**Zinc finger protein 696 (ZNF696), Homo sapiens [Q9H7X3]**

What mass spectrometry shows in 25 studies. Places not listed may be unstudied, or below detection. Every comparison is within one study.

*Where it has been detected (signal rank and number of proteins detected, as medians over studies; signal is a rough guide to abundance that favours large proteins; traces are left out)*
- RC-K8 cells  rank 5000 of 7800 (1 study)
- NCI-H660 cells  rank 5500 of 9500 (1 study)
- VCaP cells  rank 4800 of 7100 (1 study)
- Merkel cell carcinoma xenograft tumor (Homo sapiens with Mus musculus)  rank 6200 of 11000 (1 study)
- embryonic stem cells  rank 5800 of 9000 (1 study)
- induced pluripotent stem cells  rank 5400 of 8000 (1 study)
- embryoid bodies  rank 6000 of 9000 (1 study)
- D283 Med cells  rank 6400 of 9600 (1 study)
- SK-MEL-28 cells  rank 7100 of 11000 (1 study)
- iPSC-derived cardiomyocytes  rank 7200 of 11000 (1 study)
- 1321N1 cells  rank 7200 of 11000 (1 study)
- MDA-MB-468 cells  rank 7200 of 11000 (1 study)

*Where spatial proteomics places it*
- nucleus  NCI-H1568 cells

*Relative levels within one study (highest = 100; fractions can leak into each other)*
- HCC1569 cells 100, HCC1937 cells 88, BT-549 cells 83, HCC1187 cells 73, down to LCC2 cells 55
- HCC1143 cells 100, CAL-51 cells 86, BT-20 cells 78, HCC1419 cells 72, down to HCC38 cells 46
- HCC1937 cells 100, HCC1599 cells 95, MDA-MB-231 cells 77, SUM185PE cells 69, down to MDA-MB-468 cells 54

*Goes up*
- human DLD-1 colorectal cancer cells; WEHI-092 (10 µM, 6 h) vs DMSO: 2.6× (n=5)
- human DLD-1 colorectal adenocarcinoma cells; WEHI-092 (6 h) vs DMSO: 2.6× (n=5)
- human HCT-116 colon cancer cells; CB039 (24 h) vs DMSO: 1.6× (n=4)
- human HCT116 cells with auxin-inducible degron-tagged UPF1; auxin-induced UPF1 depletion (24 h) vs DMSO: 1.6× (n=4)
- human U2OS cells; EL133 vs DMSO: 1.8× (n=4)

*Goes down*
- cultured human cells; covalent PIN1 inhibitor CL71 vs DMSO: 1.4× (n=2)
- induced hepatocytes differentiated from human iPSCs in culture vs human induced pluripotent stem cells; induced hepatocytes vs iPSCs, both control: quantified only in iPSC control (n=5)
- human Ff-I01 iPSCs differentiated into hepatocyte-like cells in 2D culture; day 13 of differentiation vs day 0 iPSCs: 1.9× (n=3)
- human Ff-I01 iPSCs differentiated into hepatocyte-like cells in 2D culture; day 17 of differentiation vs day 0 iPSCs: 4.3× (n=2)
- human Ff-I01 iPSCs differentiated into hepatocyte-like cells in 2D culture; day 21 of differentiation vs day 0 iPSCs: 3.8× (n=3)
- human RC-K8 lymphoma cell clones; ZNF217 knockout vs wild type: 1.6× (n=4)
- human SEM B-cell acute lymphoblastic leukemia cells carrying an auxin-inducible degron on CTCF; CTCF degradation by IAA (48 h) vs untreated: 1.5× (n=3)
- human SH-SY5Y neuroblastoma cells; FT671 vs DMSO, undifferentiated: 3.3× (n=3)
- human SH-SY5Y neuroblastoma cells; differentiation for 10 days vs undifferentiated, wild type: 1.6× (n=3)
- human SW1222 colorectal cancer cells; hypoxia vs normoxia, both at pH 6.4: 4.9× (n=3)
- human SW1222 colorectal cancer cells; acidic pH 6.4 vs pH 7.4, both in hypoxia: 2.9× (n=3)

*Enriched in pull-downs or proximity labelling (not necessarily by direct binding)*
- anti-FLAG pull-downs from human HEK293T cells; Flag-YTHDC1 pull-down vs empty vector pull-down: quantified only in YTHDC1 WT (n=3)
- streptavidin pull-downs with biotinylated monobodies from human K562 cell lysate; AS25 monobody pull-down vs HA4 Y87A control monobody pull-down: 4× (n=3)

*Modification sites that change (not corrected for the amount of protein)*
- S176 phosphorylation (Q9H7X3): human RC-K8 lymphoma cell clones; ZNF217 knockout vs wild type: 1.9× lower (n=4)